Semaphorin-6A (SEMA6A) in Homo sapiens

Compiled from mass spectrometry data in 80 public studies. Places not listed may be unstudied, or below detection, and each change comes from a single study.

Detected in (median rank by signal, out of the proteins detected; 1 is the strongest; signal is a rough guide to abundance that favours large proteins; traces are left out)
- aqueous humor; no. 560 of 1500 (2 studies, 500 to 620)
- cerebrospinal fluid; no. 550 of 1100 (10 studies, middle half 480 to 640)
- embryoid bodies; no. 2000 of 9500 (1 study)
- NT2-D1 cells; no. 1500 of 4800 (1 study)
- embryonic stem cells; no. 2600 of 7200 (5 studies, 780 to 6200)
- ChiPS4 cells; no. 1900 of 3900 (1 study)
- trophectoderm-like cells; no. 2800 of 8600 (1 study)
- induced pluripotent stem cells; no. 3100 of 7800 (13 studies, middle half 2000 to 3900)
- iPSC-derived cardiomyocytes; no. 4300 of 11000 (1 study)
- foreskin fibroblasts; no. 4000 of 9000 (1 study)
- pluripotent stem cells; no. 3200 of 5600 (1 study)
- MEL202 R625G-DEG cells; no. 3800 of 7900 (1 study)
- stem cell-derived cerebral organoids; no. 3500 of 5600 (1 study)
- iPSC-derived astrocytes (Homo sapiens with JC polyomavirus); no. 4100 of 7600 (1 study)
- iPSC-derived cortical neurons; no. 3200 of 4600 (1 study)
- SK-MEL-28 cells; no. 5100 of 11000 (1 study)
- RCC4 cells; no. 3900 of 6300 (1 study)
- medulloblastoma; no. 4200 of 7200 (1 study)
- K029A cells; no. 4100 of 6600 (1 study)
- induced neurons; no. 4500 of 7800 (2 studies, 2700 to 6200)
- 2-cell embryo; no. 4100 of 6100 (1 study)
- iPSC-derived neurons; no. 5100 of 8200 (2 studies, 4700 to 5500)
- hESC-derived organoids; no. 4800 of 7200 (1 study)
- COR-L24 cells; no. 5500 of 8500 (1 study)
- HAP1 cells; no. 5400 of 8000 (4 studies, 3900 to 5800)
- HEK293 cells; no. 5800 of 8900 (3 studies, 5300 to 7500)
- Merkel cell carcinoma xenograft tumor (Homo sapiens with Mus musculus); no. 6400 of 11000 (1 study)
- Flp-In T-REx 293 cells; no. 5800 of 8300 (1 study)
- HCT116 cells; no. 7100 of 11000 (1 study)

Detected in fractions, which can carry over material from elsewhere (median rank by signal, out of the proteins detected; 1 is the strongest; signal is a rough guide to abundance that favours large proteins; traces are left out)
- Man-13 embryonic stem cells, culture medium; no. 170 of 2300 (1 study)
- induced pluripotent stem cells, culture medium; no. 260 of 1600 (1 study)
- HEK293T cells, lysosomes; no. 520 of 2600 (1 study)
- T128 cells, cell surface; no. 700 of 2800 (1 study)

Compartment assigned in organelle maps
- plasma membrane; HEK293 cells, iNeurons

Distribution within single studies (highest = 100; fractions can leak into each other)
- induced pluripotent stem cells 100, HT-29 cells 15, RKO cells 8
- embryoid bodies 100, embryonic stem cells 95, foreskin fibroblasts 54
- embryonic stem cells 100, embryoid bodies 78, foreskin fibroblasts 54
- induced pluripotent stem cells 100
- fractions of HEK293T cells: REEP5-positive ER membrane vesicles 100, microsomes 35, whole 18

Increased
- human GSC456 glioblastoma stem cells; YRDC knockdown vs control knockdown, both in high threonine medium: 1.4× (n=4)
- human Hap1 cells; chloroquine vs untreated: 2.1× (n=2)
- human Hap1 cells; chloroquine vs untreated, both DDI2 knockout: 2.4× (n=2)
- human HEK293T cells; MG132 vs DMSO in complete medium: 2.2× (n=4)
- human HEK293T cells; MG132 vs DMSO in cysteine-free medium: 1.5× (n=4)
- human induced pluripotent stem cells 201B7 vs human dermal fibroblasts HDF1388 in culture; iPSC 201B7 vs parental dermal fibroblasts: quantified only in iPSC (n=3)

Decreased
- adrenal gland tissue from children; adrenocortical tumour vs normal adrenal tissue: 1.6× (n=32)
- embryoid bodies differentiated from human hi12 iPSCs vs human hi12 induced pluripotent stem cells; embryoid bodies vs iPSCs: 1.7× (n=3)
- human HEK293 cells; COX6B1 knockout vs wild type: quantified only in Wild type (n=3)
- human HEK293 wild-type cells; hypoxia (1% O2, 1 week) vs normoxia (21% O2): quantified only in Normoxia (n=3)
- human HEK cells with inducible His-tagged SPG7; doxycycline-induced SPG7 E409Q vs uninduced (DMSO): 2× (n=5)
- extracellular vesicles from human HEK-293T cells; TSPAN2 overexpression vs CD63 overexpression: 1.6× (n=3)
- induced hepatocytes differentiated from human iPSCs in culture vs human induced pluripotent stem cells; induced hepatocytes vs iPSCs, both control: 5.7× (n=5)
- human hiPSC-derived Ngn2-induced neurons vs human hiPSCs; Ngn2-induced neurons (18 days) vs hiPSCs: 10× (n=2)
- H9 human embryonic stem cells differentiating into induced neurons by NGN2 induction; day 1 vs day 0 of neuronal differentiation: 3.1× (n=2)
- H9 human embryonic stem cells differentiating into induced neurons by NGN2 induction; day 2 vs day 0 of neuronal differentiation: 4.8× (n=2)
- H9 human embryonic stem cells differentiating into induced neurons by NGN2 induction; day 4 vs day 0 of neuronal differentiation: 8.9× (n=2)
- H9 human embryonic stem cells differentiating into induced neurons by NGN2 induction; day 6 vs day 0 of neuronal differentiation: 5.9× (n=2); this study has 3 more such comparisons
- human iPSC-derived cells carrying doxycycline-inducible NGN2, cultured feeder-free; day 7 of neuronal induction vs undifferentiated iPSCs: 9.3× (n=3)
- human iPSC-derived cells carrying doxycycline-inducible NGN2, cultured feeder-free; day 14 of neuronal induction vs undifferentiated iPSCs: 9.2× (n=3)
- human ChiPS4 induced pluripotent stem cells; ML792 (400 nM, 48 h) vs DMSO vehicle: 1.7× (n=4)
- human iPSC-derived endothelial cells vs human induced pluripotent stem cells; iPSC-derived endothelial cells (day 21) vs undifferentiated iPSCs: quantified only in iPSC (n=3)
- human induced pluripotent stem cells differentiated into keratinocytes in culture; day 17 of differentiation vs day 0: 9.9× (n=5)
- human KOLF2.1J iPSCs differentiated into neurons in culture; day 3 of neuronal differentiation vs undifferentiated iPSCs: 4.5× (n=5)
- human KOLF2.1J iPSCs differentiated into neurons in culture; day 7 of neuronal differentiation vs undifferentiated iPSCs: 4× (n=5)
- human KOLF2.1J iPSCs differentiated into neurons in culture; day 10 of neuronal differentiation vs undifferentiated iPSCs: 5.1× (n=5)
- human KOLF2.1J iPSCs differentiated into neurons in culture; day 14 of neuronal differentiation vs undifferentiated iPSCs: 6× (n=5); this study has 2 more such comparisons
- human NGN3-inducible iPSC-derived neurons (NGN3m line) differentiated in culture; day 1 vs day 0 of doxycycline-induced NGN3 differentiation: quantified only in Day 0 (n=3)
- human Ff-I01 iPSCs differentiated into hepatocyte-like cells in 2D culture; day 4 of differentiation vs day 0 iPSCs: 7.5× (n=2)
- human Ff-I01 iPSCs differentiated into hepatocyte-like cells in 2D culture; day 7 of differentiation vs day 0 iPSCs: 3.7× (n=3)
- human Ff-I01 iPSCs differentiated into hepatocyte-like cells in 2D culture; day 11 of differentiation vs day 0 iPSCs: 3.3× (n=3)
- human Ff-I01 iPSCs differentiated into hepatocyte-like cells in 2D culture; day 13 of differentiation vs day 0 iPSCs: 3.3× (n=3); this study has 2 more such comparisons
- human K029A melanoma cells; chronic BRAF-inhibitor resistant vs parental, both DMSO-treated: 14× (n=3)
- human OMM2.5 uveal melanoma cells expressing Cas9 with a doxycycline-inducible CDS2 sgRNA; doxycycline-induced CDS2 knockout vs DMSO vehicle: 1.6× (n=3)
- human pluripotent stem cells differentiating into cerebral organoids; 4 days vs 0 min of differentiation: 2.1× (n=4)
- human pluripotent stem cells differentiating into cerebral organoids; 8 days vs 0 min of differentiation: 1.8× (n=4)
- human naive pluripotent stem cells differentiated in 2D culture toward trophectoderm; 2% DMSO vs N2B27 medium without DMSO: 4.6×

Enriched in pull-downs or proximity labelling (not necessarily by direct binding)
- streptavidin pull-downs from human Flp-In T-REx HEK293 cells expressing BirA* fusion proteins, treated with tetracycline and biotin; EPHB6-BirA*-FLAG pull-down vs YFP-BirA*-FLAG control: quantified only in EPHB6 bait (n=3)
- streptavidin pull-downs of miniTurbo proximity labelling in human Flp-In T-REx 293 cells; LYN-miniTurbo pull-down vs GFP-miniTurbo, both DMSO: 8.7× (n=3)
- streptavidin pull-downs of biotinylated proteins from human Flp-In T-REx 293 cells expressing TurboID fusions; TurboID-TMEM192 vs cytosolic TurboID-NES, both after starvation and replenishment: quantified only in TMEM192 replenished (n=3)
- streptavidin pull-downs from human HEK293T cells; miniTurbo-CSNK1G1 (30 min biotin) vs miniTurbo-V5 alone (60 min biotin): quantified only in CK1γ1 bait (n=3)
- streptavidin pull-downs from human HEK293 T-REx cells expressing BirA*-FLAG fusions, induced with tetracycline and treated with biotin; EPHA2-BirA*-FLAG BioID vs YFP-BirA*-FLAG control: quantified only in EPHA2 BioID (n=3)
- streptavidin pull-downs of cell-surface proximity-labelled human MEL562 melanoma cells; TLR7 probe vs IgG control: 8.4× (n=3)
- streptavidin pull-downs from patient-derived glioblastoma culture U3017MG; surface-biotinylated capture vs control capture, hypoxia: quantified only in Surface hypoxia (n=3)
- streptavidin pull-downs from patient-derived glioblastoma culture U3017MG; endocytosed biotinylated capture vs control capture, hypoxia: quantified only in Endocytosed hypoxia (n=3)

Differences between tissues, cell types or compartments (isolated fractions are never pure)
- Homo sapiens cerebrospinal fluid; extracellular vesicles vs input CSF: 3.7× lower (n=2, technical repeats)
- conditioned medium of human DiFi colorectal cancer cells; supermeres vs extracellular vesicle pellet, 2D culture: quantified only in Supermere 2D (n=3)
- conditioned medium of human DiFi colorectal cancer cells; exomeres vs extracellular vesicle pellet, 3D culture: 6× higher (n=3)
- conditioned medium of human DiFi colorectal cancer cells; supermeres vs extracellular vesicle pellet, 3D culture: 5.4× higher (n=3)
- Homo sapiens; foreskin fibroblasts vs H9 embryonic stem cells: 1.7× lower (n=3)
- Homo sapiens; foreskin fibroblasts vs HS980 embryonic stem cells: 1.9× lower (n=3)
- Homo sapiens; HT-29 cells vs iPSCs: 6.6× lower (n=3)
- Homo sapiens; HUVECs vs iPSCs: quantified only in iPSC (n=3)
- Homo sapiens; hiPS cells vs HEK293 cells, both carrying inducible KRAB-dCas9: 7× higher (n=3)
- Homo sapiens; RKO cells vs iPSCs: 12× lower (n=3)

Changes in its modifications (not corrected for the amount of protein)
- S694 phosphorylation (Q9H2E6): human pluripotent stem cells differentiating into cerebral organoids; 1 day vs 0 min of differentiation: 1.4× lower (n=4)
- S694 phosphorylation (Q9H2E6): human pluripotent stem cells differentiating into cerebral organoids; 4 days vs 0 min of differentiation: 2.4× lower (n=4)
- S694 phosphorylation (Q9H2E6): human pluripotent stem cells differentiating into cerebral organoids; 8 days vs 0 min of differentiation: 1.7× lower (n=4)
- S698 phosphorylation (Q9H2E6): human pluripotent stem cells differentiating into cerebral organoids; 1 day vs 0 min of differentiation: 1.4× lower (n=4)
- S698 phosphorylation (Q9H2E6): human pluripotent stem cells differentiating into cerebral organoids; 4 days vs 0 min of differentiation: 2.9× lower (n=4)
- S698 phosphorylation (Q9H2E6): human pluripotent stem cells differentiating into cerebral organoids; 8 days vs 0 min of differentiation: 2× lower (n=4)
- S796 phosphorylation (Q9H2E6): human pluripotent stem cells differentiating into cerebral organoids; 1 day vs 0 min of differentiation: 1.4× lower (n=4)
- S796 phosphorylation (Q9H2E6): human pluripotent stem cells differentiating into cerebral organoids; 4 days vs 0 min of differentiation: 2× lower (n=4)
- S796 phosphorylation (Q9H2E6): human pluripotent stem cells differentiating into cerebral organoids; 8 days vs 0 min of differentiation: 1.9× lower (n=4)
- S863 phosphorylation (Q9H2E6): human pluripotent stem cells differentiating into cerebral organoids; 4 days vs 0 min of differentiation: 2.7× lower (n=4)
- S887 phosphorylation (Q9H2E6): human pluripotent stem cells differentiating into cerebral organoids; 4 days vs 0 min of differentiation: 1.5× lower (n=4)
- S896 phosphorylation (Q9H2E6): human pluripotent stem cells differentiating into cerebral organoids; 4 days vs 0 min of differentiation: 1.9× lower (n=4)
- S924 phosphorylation (Q9H2E6): human ML-1 cells; 10% serum (10 min) vs untreated: 29× lower (n=4)
- S924 phosphorylation (Q9H2E6): human pluripotent stem cells differentiating into cerebral organoids; 4 days vs 0 min of differentiation: 2× lower (n=4)
- S924 phosphorylation (Q9H2E6): human pluripotent stem cells differentiating into cerebral organoids; 8 days vs 0 min of differentiation: 1.6× lower (n=4)
- S994 phosphorylation (Q9H2E6): human pluripotent stem cells differentiating into cerebral organoids; 1 day vs 0 min of differentiation: 1.5× lower (n=4)
- S994 phosphorylation (Q9H2E6): human pluripotent stem cells differentiating into cerebral organoids; 4 days vs 0 min of differentiation: 3.4× lower (n=4)
- S994 phosphorylation (Q9H2E6): human pluripotent stem cells differentiating into cerebral organoids; 8 days vs 0 min of differentiation: 2.4× lower (n=4)
- T724 phosphorylation (Q9H2E6): human pluripotent stem cells differentiating into cerebral organoids; 1 day vs 0 min of differentiation: 1.6× lower (n=4)
- T724 phosphorylation (Q9H2E6): human pluripotent stem cells differentiating into cerebral organoids; 4 days vs 0 min of differentiation: 3.2× lower (n=4)
- T724 phosphorylation (Q9H2E6): human pluripotent stem cells differentiating into cerebral organoids; 8 days vs 0 min of differentiation: 2.5× lower (n=4)
- T734 phosphorylation (Q9H2E6): human pluripotent stem cells differentiating into cerebral organoids; 1 day vs 0 min of differentiation: 1.4× lower (n=4)
- T734 phosphorylation (Q9H2E6): human pluripotent stem cells differentiating into cerebral organoids; 4 days vs 0 min of differentiation: 2.8× lower (n=4)
- T734 phosphorylation (Q9H2E6): human pluripotent stem cells differentiating into cerebral organoids; 8 days vs 0 min of differentiation: 2.1× lower (n=4)
- T932 phosphorylation (Q9H2E6): human pluripotent stem cells differentiating into cerebral organoids; 4 days vs 0 min of differentiation: 3.2× lower (n=4)
- T932 phosphorylation (Q9H2E6): human pluripotent stem cells differentiating into cerebral organoids; 8 days vs 0 min of differentiation: 1.5× lower (n=4)